Title: C4HXorf56 – STING ER exit protein in Gallus gallus

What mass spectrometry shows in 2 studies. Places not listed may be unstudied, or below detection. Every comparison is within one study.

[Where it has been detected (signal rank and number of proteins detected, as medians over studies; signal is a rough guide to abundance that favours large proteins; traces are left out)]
- bursa of Fabricius (Gallus gallus with Reticuloendotheliosis virus) — rank 2000 of 5600 (1 study)

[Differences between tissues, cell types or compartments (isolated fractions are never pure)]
- migrasomes (collagen) vs cell body — Gallus gallus embryo cells — 2.1x lower (n=3)
- migrasomes (trypsin) vs cell body — Gallus gallus embryo cells — 2x lower (n=2)